Effect of high-fat feeding on the plasma lipidome of 129S6/SvEvTac mice

Mice of the 129S6/SvEvTac substrain from Taconic Farms were fed a lard-based high-fat diet with 60% of calories from fat for four weeks starting at 7 weeks of age, with placebo drinking water. They are compared with chow-fed mice of the same substrain. This substrain is closely related to 129S1/SvImJ but comes from a different vendor, whose mice carry a different gut microbiota. Plasma lipids were profiled by C8 reversed-phase LC-MS in positive ion mode.

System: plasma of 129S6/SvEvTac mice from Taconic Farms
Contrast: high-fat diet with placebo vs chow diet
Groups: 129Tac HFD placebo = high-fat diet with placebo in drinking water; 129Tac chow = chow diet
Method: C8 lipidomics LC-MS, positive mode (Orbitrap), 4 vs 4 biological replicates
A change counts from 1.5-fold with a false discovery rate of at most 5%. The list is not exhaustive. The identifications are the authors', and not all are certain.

Of 157 compounds tested, 26 were higher and 29 lower in “129Tac HFD placebo” than in “129Tac chow”.

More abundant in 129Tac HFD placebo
DG 38:5	4.5×
Cer 18:1;O2/16:0	4×
SM 18:1;O2/18:2	3.5×
TG 52:0	3.4×
SM 18:1;O2/14:0	3.4×
DG 36:1	3.2×
DG 32:1	2.9×
SM 18:1;O2/20:0	2.7×
PC 38:4	2.5×
PE P-38:4 or PE O-38:5	2.5×
TG 52:1	2.4×
SM 18:1;O2/18:0	2.3×
PE P-36:4 or PE O-36:5	2.2×
DG 34:1	2.1×
LPC 20:4	2.1×
PC 36:1	2×
PC 36:4	1.9×
PC P-38:3 or PC O-38:4	1.9×
Cer 18:1;O2/22:0	1.9×
PC 36:0	1.8×
PC 34:0	1.8×
CE 20:4	1.8×
LPE 20:4	1.8×
PS P-36:0 or PS O-36:1	1.8×
PC P-40:6 or PC O-40:7	1.7×
PE 38:4	1.6×

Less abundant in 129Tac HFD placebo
TG 52:7	110×
TG 54:8	19×
PC P-36:5	17×
TG 58:11	9.4×
CE 20:5	8.6×
TG 56:9	7.3×
TG 54:7	7.1×
TG 60:12	5.6×
PS 34:0	4.4×
TG 56:8	4.3×
TG 52:6	3.7×
TG 58:8	3.5×
TG 58:10	3.3×
TG 56:7	2.5×
CE 22:4	2.3×
PE 40:6	2.2×
TG 52:5	2.1×
TG 50:4	2.1×
PE 38:6	2×
LPC 14:0	2×
TG 48:3	1.8×
CE 16:1	1.8×
PC 32:2	1.8×
PC 40:10	1.7×
LPE 16:0	1.7×
PE 34:0	1.7×
TG 58:7	1.6×
PS 18:0_22:6	1.6×
LPC 16:1	1.6×

TG 52:7 falls by about a hundredfold, and other highly unsaturated lipids (TG 54:8, PC P-36:5, TG 58:11, CE 20:5) also drop strongly, in keeping with the loss of chow-derived omega-3 fatty acids. Diacylglycerols (DG 38:5, DG 36:1, DG 32:1), Cer 18:1;O2/16:0 and sphingomyelins are among the lipids that increase. Chow and the high-fat diet differ in fat source and carbohydrate as well as fat content.